Title: Putative lipopolysaccharide heptosyltransferase 4 (waaU) in Escherichia coli [P27242]

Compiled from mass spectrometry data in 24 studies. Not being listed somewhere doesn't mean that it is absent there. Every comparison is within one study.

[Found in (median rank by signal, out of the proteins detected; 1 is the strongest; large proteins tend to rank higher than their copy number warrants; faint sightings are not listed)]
- cultured cells (Escherichia coli with Escherichia virus T7); #610 of 2700 (1 study)
- cultured cells; #1200 of 2100 (19 studies, middle half 1000 to 1300)
- biofilm; #1500 of 2400 (1 study)

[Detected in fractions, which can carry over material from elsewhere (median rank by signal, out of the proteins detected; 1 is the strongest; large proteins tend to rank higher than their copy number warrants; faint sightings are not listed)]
- cultured cells, membrane vesicles, gradient fraction 4; #95 of 2000 (1 study)
- cultured cells, membrane vesicles, gradient fraction 3; #92 of 1600 (1 study)
- cultured cells, membrane vesicles, gradient fraction 5; #150 of 2000 (1 study)
- cultured cells, membrane vesicles, gradient fraction 2; #95 of 760 (1 study)
- cultured cells, membrane vesicles, gradient fraction 6; #230 of 2000 (1 study)
- cultured cells, membranes; #260 of 2000 (1 study)
- cultured cells, membrane vesicles, gradient fraction 7; #320 of 2000 (1 study)
- cultured cells, membrane vesicles, gradient fraction 8; #490 of 2000 (1 study)

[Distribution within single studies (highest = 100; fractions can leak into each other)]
- fractions of cultured cells: membrane vesicles, gradient fraction 4 100, membrane vesicles, gradient fraction 3 96, membrane vesicles, gradient fraction 5 70, membrane vesicles, gradient fraction 2 68, down to membrane vesicles 17
- fractions of cultured cells: Tris/SDS-soluble fraction 100, Tris/Triton X-100-soluble fraction 38

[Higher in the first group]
- Escherichia coli K-12 cells growing in LB; 90 min outgrowth vs stationary phase (0 min): 6.7× (n=2)
- Escherichia coli K-12 MG1655 cells grown in Gutnick minimal medium and nitrogen-starved for 24 h; hfq deletion vs wild type: 2× (n=3)
- Escherichia coli K-12 MG1655 cultures; 5x rnpA49 amplification vs rnpA49 parent, both at 30 C: 1.4× (n=2)

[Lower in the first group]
- Escherichia coli K-12 cells; editing-deficient IleRS vs wild-type IleRS, both with clpB deletion and valine added: 1.9× (n=4)
- Escherichia coli K-12 cells; editing-deficient IleRS vs wild-type IleRS, both with clpB deletion and norvaline added: 2× (n=4)
- Escherichia coli K-12 cells; valine added vs no addition, editing-deficient IleRS with clpB deletion: 1.8× (n=4)
- Escherichia coli K-12 cells; norvaline added vs no addition, editing-deficient IleRS with clpB deletion: 1.9× (n=4); this study has 2 more such comparisons

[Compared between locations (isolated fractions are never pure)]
- Escherichia coli K-12 MG1655 cells grown in LB to early stationary phase; Tris/Triton X-100-soluble fraction vs Tris-soluble fraction: quantified only in Triton-soluble (n=3)
- Escherichia coli K-12 MG1655 cells grown in LB to early stationary phase; Tris/SDS-soluble fraction vs Tris-soluble fraction: quantified only in SDS-soluble (n=3)